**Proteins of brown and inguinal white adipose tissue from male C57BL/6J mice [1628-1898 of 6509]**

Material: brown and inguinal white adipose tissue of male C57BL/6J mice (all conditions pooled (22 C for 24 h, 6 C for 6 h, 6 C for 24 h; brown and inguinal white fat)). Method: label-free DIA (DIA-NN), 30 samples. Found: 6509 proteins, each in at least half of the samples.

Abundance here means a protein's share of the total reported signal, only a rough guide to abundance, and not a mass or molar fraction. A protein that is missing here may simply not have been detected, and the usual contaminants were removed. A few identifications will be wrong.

- Psmc3 (26S proteasome regulatory subunit 6A)  72 ppm
- Coq5 (2-methoxy-6-polyprenyl-1,4-benzoquinol methylase, mitochondrial)  72 ppm
- Lyn (Tyrosine-protein kinase Lyn)  72 ppm
- Gnpda1 (Glucosamine-6-phosphate deaminase 1)  72 ppm
- Ptges (Prostaglandin E synthase)  72 ppm
- Cops5 (COP9 signalosome complex subunit 5)  71 ppm
- Rps24 (Small ribosomal subunit protein eS24)  71 ppm
- Slc25a19 (Mitochondrial thiamine pyrophosphate carrier)  71 ppm
- Amacr (Alpha-methylacyl-CoA racemase)  71 ppm
- Bscl2 (Seipin)  71 ppm
- Mars1 (Methionine--tRNA ligase, cytoplasmic)  71 ppm
- Tor1aip1 (Torsin-1A-interacting protein 1)  71 ppm
- Tars1 (Threonine--tRNA ligase 1, cytoplasmic)  71 ppm
- Sco1 (Protein SCO1 homolog, mitochondrial)  71 ppm
- Sf3b3 (Splicing factor 3B subunit 3)  71 ppm
- Crip2 (Cysteine-rich protein 2)  71 ppm
- Epb42 (Protein 4.2)  71 ppm
- Exoc4 (Exocyst complex component 4)  70 ppm
- Caprin1 (Caprin-1)  70 ppm
- Tmlhe (Trimethyllysine dioxygenase, mitochondrial)  70 ppm
- Rcn3 (Reticulocalbin-3)  70 ppm
- Otub1 (Ubiquitin thioesterase OTUB1)  70 ppm
- Csnk2b (Casein kinase II subunit beta)  70 ppm
- Abcf1 (ATP-binding cassette sub-family F member 1)  70 ppm
- Pde3b (cGMP-inhibited 3',5'-cyclic phosphodiesterase 3B)  70 ppm
- Ddx1 (ATP-dependent RNA helicase DDX1)  70 ppm
- Ndufaf7 (Protein arginine methyltransferase NDUFAF7, mitochondrial)  70 ppm
- Tmod3 (Tropomodulin-3)  70 ppm
- Rras2 (Ras-related protein R-Ras2)  70 ppm
- Ero1a (ERO1-like protein alpha)  70 ppm
- Pon2 (Serum paraoxonase/arylesterase 2)  70 ppm
- Creld1 (Protein disulfide isomerase Creld1)  70 ppm
- Bin1 (Myc box-dependent-interacting protein 1)  70 ppm
- Dcps (m7GpppX diphosphatase)  70 ppm
- Nutf2 (Nuclear transport factor 2)  70 ppm
- Trappc4 (Trafficking protein particle complex subunit 4)  70 ppm
- Thrap3 (Thyroid hormone receptor-associated protein 3)  70 ppm
- Lamtor2 (Ragulator complex protein LAMTOR2)  69 ppm
- Stim1 (Stromal interaction molecule 1)  69 ppm
- Sntb2 (Beta-2-syntrophin)  69 ppm
- Yme1l1 (ATP-dependent zinc metalloprotease YME1L1)  69 ppm
- Znf207 (BUB3-interacting and GLEBS motif-containing protein ZNF207)  69 ppm
- S100a13 (Protein S100-A13)  69 ppm
- Arhgef7 (Rho guanine nucleotide exchange factor 7)  69 ppm
- Eml2 (Echinoderm microtubule-associated protein-like 2)  69 ppm
- Stx12 (Syntaxin-12)  69 ppm
- Tmem126b (Complex I assembly factor TMEM126B, mitochondrial)  69 ppm
- L2hgdh (L-2-hydroxyglutarate dehydrogenase, mitochondrial)  69 ppm
- Col18a1 (Collagen alpha-1(XVIII) chain)  69 ppm
- Cmc1 (COX assembly mitochondrial protein homolog)  69 ppm
- Gabarapl2 (Gamma-aminobutyric acid receptor-associated protein-like 2)  69 ppm
- Qars1 (Glutamine--tRNA ligase)  69 ppm
- Rock1 (Rho-associated protein kinase 1)  69 ppm
- Scarb2 (Lysosome membrane protein 2)  69 ppm
- Mrpl47 (Large ribosomal subunit protein uL29m)  68 ppm
- Bola3 (BolA-like protein 3)  68 ppm
- Lxn (Latexin)  68 ppm
- Msrb2 (Methionine-R-sulfoxide reductase B2, mitochondrial)  68 ppm
- Alg5 (Dolichyl-phosphate beta-glucosyltransferase)  68 ppm
- Dek (Protein DEK)  68 ppm
- Gimap4 (GTPase IMAP family member 4)  68 ppm
- Dpp3 (Dipeptidyl peptidase 3)  68 ppm
- Mrps24 (Small ribosomal subunit protein uS3m)  68 ppm
- Itsn1 (Intersectin-1)  67 ppm
- Palmd (Palmdelphin)  67 ppm
- Glb1 (Beta-galactosidase)  67 ppm
- Surf1 (Surfeit locus protein 1)  67 ppm
- Itsn2 (Intersectin-2)  67 ppm
- Pitpna (Phosphatidylinositol transfer protein alpha isoform)  67 ppm
- Nudt19 (Acyl-coenzyme A diphosphatase NUDT19)  67 ppm
- Sh3glb1 (Endophilin-B1)  67 ppm
- Lama5 (Laminin subunit alpha-5)  67 ppm
- Osbpl9 (Oxysterol-binding protein-related protein 9)  67 ppm
- Mrpl45 (Large ribosomal subunit protein mL45)  67 ppm
- Ipo5 (Importin-5)  67 ppm
- Lman2l (VIP36-like protein)  67 ppm
- Aldh5a1 (Succinate-semialdehyde dehydrogenase, mitochondrial)  67 ppm
- Mavs (Mitochondrial antiviral-signaling protein)  67 ppm
- Efemp1 (EGF-containing fibulin-like extracellular matrix protein 1)  67 ppm
- Dcxr (L-xylulose reductase)  67 ppm
- Bckdk (Branched-chain alpha-ketoacid dehydrogenase kinase)  67 ppm
- Fdxr (NADPH:adrenodoxin oxidoreductase, mitochondrial)  67 ppm
- Pfkfb3 (6-phosphofructo-2-kinase/fructose-2,6-biphosphatase 3)  66 ppm
- Gale (UDP-glucose 4-epimerase)  66 ppm
- Mdp1 (Magnesium-dependent phosphatase 1)  66 ppm
- Asl (Argininosuccinate lyase)  66 ppm
- Prodh (Proline dehydrogenase 1, mitochondrial)  66 ppm
- Tjp1 (Tight junction protein 1)  66 ppm
- Lamtor1 (Ragulator complex protein LAMTOR1)  66 ppm
- Ybx3 (Y-box-binding protein 3)  66 ppm
- Qtrt1 (Queuine tRNA-ribosyltransferase catalytic subunit 1)  66 ppm
- Prkar2a (cAMP-dependent protein kinase type II-alpha regulatory subunit)  66 ppm
- Farsa (Phenylalanine--tRNA ligase alpha subunit)  66 ppm
- Cyrib (CYFIP-related Rac1 interactor B)  66 ppm
- Arl6ip5 (PRA1 family protein 3)  66 ppm
- Jchain (Immunoglobulin J chain)  66 ppm
- Mrpl15 (Large ribosomal subunit protein uL15m)  66 ppm
- Nt5c (5'(3')-deoxyribonucleotidase, cytosolic type)  66 ppm
- Gart (Trifunctional purine biosynthetic protein adenosine-3)  66 ppm
- Rexo2 (Oligoribonuclease, mitochondrial)  66 ppm
- Mta2 (Metastasis-associated protein MTA2)  65 ppm
- Hebp1 (Heme-binding protein 1)  65 ppm
- Mrpl10 (Large ribosomal subunit protein uL10m)  65 ppm
- Map4 (Microtubule-associated protein 4)  65 ppm
- Skp1 (S-phase kinase-associated protein 1)  65 ppm
- Mrpl28 (Large ribosomal subunit protein bL28m)  65 ppm
- Gps1 (COP9 signalosome complex subunit 1)  65 ppm
- Qki (KH domain-containing RNA-binding protein QKI)  65 ppm
- Itga1 (Integrin alpha-1)  65 ppm
- Fech (Ferrochelatase, mitochondrial)  65 ppm
- Cpn1 (Carboxypeptidase N catalytic chain)  65 ppm
- Tmem135 (Transmembrane protein 135)  65 ppm
- Pecam1 (Platelet endothelial cell adhesion molecule)  65 ppm
- Ubtf (Nucleolar transcription factor 1)  65 ppm
- Xpo1 (Exportin-1)  65 ppm
- Ppp2r1b (Serine/threonine-protein phosphatase 2A 65 kDa regulatory subunit A beta isoform)  64 ppm
- Myh1 (Myosin-1)  64 ppm, found in 29 of 30
- Col6a6 (Collagen alpha-6(VI) chain)  64 ppm
- Ablim1 (Actin-binding LIM protein 1)  64 ppm
- Psat1 (Phosphoserine aminotransferase)  64 ppm
- Psme3 (Proteasome activator complex subunit 3)  64 ppm
- Crk (Adapter molecule crk)  64 ppm
- Ttc38 (Tetratricopeptide repeat protein 38)  64 ppm
- Srrt (Serrate RNA effector molecule homolog)  64 ppm
- Mogs (Mannosyl-oligosaccharide glucosidase)  64 ppm
- Hmgb2 (High mobility group protein B2)  64 ppm
- Efhd2 (EF-hand domain-containing protein D2)  64 ppm
- Itih3 (Inter-alpha-trypsin inhibitor heavy chain H3)  64 ppm
- Usp9x (Ubiquitin carboxyl-terminal hydrolase 9X)  64 ppm
- Ifitm3 (Interferon-induced transmembrane protein 3)  64 ppm
- Raly (RNA-binding protein Raly)  64 ppm
- Dhrs11 (Dehydrogenase/reductase SDR family member 11)  64 ppm
- Cbx3 (Chromobox protein homolog 3)  64 ppm
- Tbc1d8b (TBC1 domain family member 8B)  64 ppm
- Lipt1 (Lipoyl amidotransferase LIPT1, mitochondrial)  64 ppm
- Nagk (N-acetyl-D-glucosamine kinase)  63 ppm
- Rabif (Guanine nucleotide exchange factor MSS4)  63 ppm
- Tm9sf3 (Transmembrane 9 superfamily member 3)  63 ppm
- Hmgcs1 (Hydroxymethylglutaryl-CoA synthase, cytoplasmic)  63 ppm
- Ndufa11 (NADH dehydrogenase [ubiquinone] 1 alpha subcomplex subunit 11)  63 ppm
- Agpat1 (1-acyl-sn-glycerol-3-phosphate acyltransferase alpha)  63 ppm
- Blmh (Bleomycin hydrolase)  63 ppm
- Sec63 (Translocation protein SEC63 homolog)  63 ppm
- Tardbp (TAR DNA-binding protein 43)  63 ppm
- Mrps5 (Small ribosomal subunit protein uS5m)  63 ppm
- Nsdhl (Sterol-4-alpha-carboxylate 3-dehydrogenase, decarboxylating)  63 ppm
- Ugdh (UDP-glucose 6-dehydrogenase)  63 ppm
- Ttn (Titin)  63 ppm
- Hmox2 (Heme oxygenase 2)  63 ppm
- Pepd (Xaa-Pro dipeptidase)  63 ppm
- Atp6v0a1 (V-type proton ATPase 116 kDa subunit a 1)  63 ppm
- Rab5b (Ras-related protein Rab-5B)  63 ppm
- Myh7 (Myosin-7)  63 ppm
- Igh (Igh protein)  63 ppm
- Gnb1 (Guanine nucleotide-binding protein G(I)/G(S)/G(T) subunit beta-1)  62 ppm
- Tollip (Toll-interacting protein)  62 ppm
- Pald1 (Paladin)  62 ppm
- Apoc3 (Apolipoprotein C-III)  62 ppm
- Gpld1 (Phosphatidylinositol-glycan-specific phospholipase D)  62 ppm
- C6 (Complement component C6)  62 ppm
- Osbp (Oxysterol-binding protein 1)  62 ppm
- Prkag1 (5'-AMP-activated protein kinase subunit gamma-1)  62 ppm
- Ipo7 (Importin-7)  62 ppm
- Mien1 (Migration and invasion enhancer 1)  62 ppm
- Pfkp (ATP-dependent 6-phosphofructokinase, platelet type)  62 ppm
- Ilf2 (Interleukin enhancer-binding factor 2)  62 ppm
- Des (Desmin)  62 ppm
- Sec61a1 (Protein transport protein Sec61 subunit alpha isoform 1)  62 ppm
- Ubap2l (Ubiquitin-associated protein 2-like)  62 ppm
- Stoml2 (Stomatin-like protein 2, mitochondrial)  62 ppm
- Epb41l3 (Band 4.1-like protein 3)  62 ppm
- Sco2 (Protein SCO2 homolog, mitochondrial)  62 ppm
- Extl2 (Exostosin-like 2)  61 ppm, found in 29 of 30
- Pitpnb (Phosphatidylinositol transfer protein beta isoform)  61 ppm
- Magt1 (Dolichyl-diphosphooligosaccharide--protein glycosyltransferase subunit MAGT1)  61 ppm
- Stx4 (Syntaxin-4)  61 ppm
- Mrpl58 (Large ribosomal subunit protein mL62)  61 ppm
- Eps15 (Epidermal growth factor receptor substrate 15)  61 ppm
- Pwp2 (Periodic tryptophan protein 2 homolog)  61 ppm
- Cers2 (Ceramide synthase 2)  61 ppm
- Eftud2 (116 kDa U5 small nuclear ribonucleoprotein component)  61 ppm
- Uchl1 (Ubiquitin carboxyl-terminal hydrolase isozyme L1)  61 ppm
- Hexb (Beta-hexosaminidase subunit beta)  61 ppm
- Nefl (Neurofilament light polypeptide)  61 ppm
- Me3 (NADP-dependent malic enzyme, mitochondrial)  61 ppm
- Tmed7 (Transmembrane p24 trafficking protein 7)  61 ppm
- Snrpd2 (Small nuclear ribonucleoprotein Sm D2)  61 ppm
- Uqcc1 (Ubiquinol-cytochrome c reductase complex assembly factor 1)  61 ppm
- Dap3 (Small ribosomal subunit protein mS29)  61 ppm
- Bag6 (Large proline-rich protein BAG6)  61 ppm
- Prkar1a (cAMP-dependent protein kinase type I-alpha regulatory subunit)  61 ppm
- Snx6 (Sorting nexin-6)  61 ppm
- Map4k1 (Mitogen-activated protein kinase kinase kinase kinase 1)  61 ppm, found in 23 of 30
- Trappc1 (Trafficking protein particle complex subunit 1)  61 ppm
- Ruvbl2 (RuvB-like 2)  61 ppm
- Taco1 (Translational activator of cytochrome c oxidase 1)  61 ppm
- Osbpl11 (Oxysterol-binding protein-related protein 11)  61 ppm
- Mrpl17 (Large ribosomal subunit protein bL17m)  61 ppm
- Plod1 (Procollagen-lysine,2-oxoglutarate 5-dioxygenase 1)  61 ppm
- Rabggta (Geranylgeranyl transferase type-2 subunit alpha)  60 ppm
- Arxes1/Arxes2 (Adipocyte-related X-chromosome expressed sequence 1)  60 ppm
- Coro1c (Coronin-1C)  60 ppm
- Myl11 (Myosin regulatory light chain 11)  60 ppm, found in 19 of 30
- Mrrf (Ribosome-recycling factor, mitochondrial)  60 ppm
- Diablo (Diablo IAP-binding mitochondrial protein)  60 ppm
- Pi16 (Peptidase inhibitor 16)  60 ppm
- Prpf6 (Pre-mRNA-processing factor 6)  60 ppm
- Eif3l (Eukaryotic translation initiation factor 3 subunit L)  60 ppm
- 2310061I04Rik (2310061I04Rik protein)  60 ppm
- Timm21 (Mitochondrial import inner membrane translocase subunit Tim21)  60 ppm
- Aldh1a1 (Aldehyde dehydrogenase 1A1)  60 ppm
- Aarsd1 (Alanyl-tRNA editing protein Aarsd1)  60 ppm
- Cdh5 (Cadherin-5)  60 ppm
- Syap1 (Synapse-associated protein 1)  60 ppm
- Timmdc1 (Complex I assembly factor TIMMDC1, mitochondrial)  60 ppm
- Eps15l1 (Epidermal growth factor receptor substrate 15-like 1)  60 ppm
- mt-Nd2 (NADH-ubiquinone oxidoreductase chain 2)  60 ppm
- Czib (CXXC motif containing zinc binding protein)  60 ppm
- Col4a1 (Collagen alpha-1(IV) chain)  60 ppm
- Mrps28 (Small ribosomal subunit protein bS1m)  59 ppm
- Etfrf1 (Electron transfer flavoprotein regulatory factor 1)  59 ppm
- Xpnpep3 (Xaa-Pro aminopeptidase 3)  59 ppm
- Ap1g1 (AP-1 complex subunit gamma-1)  59 ppm
- Abhd16a (Phosphatidylserine lipase ABHD16A)  59 ppm
- Sec16a (Protein transport protein Sec16A)  59 ppm
- Uba5 (Ubiquitin-like modifier-activating enzyme 5)  59 ppm
- Atp6v1g1 (V-type proton ATPase subunit G 1)  59 ppm
- Rheb (GTP-binding protein Rheb)  59 ppm
- Tnpo1 (Transportin-1)  59 ppm
- Bag3 (BAG family molecular chaperone regulator 3)  59 ppm
- Sec62 (Translocation protein SEC62)  59 ppm
- Steap3 (Metalloreductase STEAP3)  59 ppm
- Enpep (Glutamyl aminopeptidase)  59 ppm
- Dhx15 (ATP-dependent RNA helicase DHX15)  59 ppm
- Ppcs (Phosphopantothenate--cysteine ligase)  59 ppm
- Cryl1 (Lambda-crystallin homolog)  59 ppm
- Prph (Peripherin)  59 ppm
- Pdap1 (28 kDa heat- and acid-stable phosphoprotein)  59 ppm
- Mrpl44 (Large ribosomal subunit protein mL44)  59 ppm
- Kpna3 (Importin subunit alpha-4)  59 ppm
- Rab3a (Ras-related protein Rab-3A)  59 ppm
- Tbc1d9b (TBC1 domain family member 9B)  59 ppm
- Ilf3 (Interleukin enhancer-binding factor 3)  59 ppm
- Serpinf1 (Pigment epithelium-derived factor)  59 ppm
- Chmp3 (Charged multivesicular body protein 3)  59 ppm
- Mrpl1 (Large ribosomal subunit protein uL1m)  59 ppm
- Armc1 (Armadillo repeat-containing protein 1)  59 ppm
- Usp6nl (USP6 N-terminal-like protein)  59 ppm
- Rdh14 (Retinol dehydrogenase 14)  59 ppm
- Rasip1 (Ras-interacting protein 1)  59 ppm
- Mmab (Corrinoid adenosyltransferase MMAB)  59 ppm
- Tor1a (Torsin-1A)  58 ppm
- Psmc6 (26S proteasome regulatory subunit 10B)  58 ppm
- Slc44a3 (Choline transporter-like protein 3)  58 ppm
- Vta1 (Vacuolar protein sorting-associated protein VTA1 homolog)  58 ppm
- Strap (Serine-threonine kinase receptor-associated protein)  58 ppm
- Prkaa1 (5'-AMP-activated protein kinase catalytic subunit alpha-1)  58 ppm
- Epx (Eosinophil peroxidase)  58 ppm
- Scpep1 (Retinoid-inducible serine carboxypeptidase)  58 ppm
- Dnajc8 (DnaJ homolog subfamily C member 8)  58 ppm
- Ssbp1 (Single-stranded DNA-binding protein, mitochondrial)  58 ppm
- Cdh13 (Cadherin-13)  58 ppm
- G3bp2 (Ras GTPase-activating protein-binding protein 2)  58 ppm
- Csnk2a1 (Casein kinase II subunit alpha)  58 ppm
- Arl2 (ADP-ribosylation factor-like protein 2)  58 ppm
- Jup (Junction plakoglobin)  58 ppm
- Lpgat1 (Acyl-CoA:lysophosphatidylglycerol acyltransferase 1)  58 ppm
- Nploc4 (Nuclear protein localization protein 4 homolog)  58 ppm
- Kif5b (Kinesin-1 heavy chain)  58 ppm
- Apoc1 (Apolipoprotein C-I)  58 ppm
- Aip (AH receptor-interacting protein)  58 ppm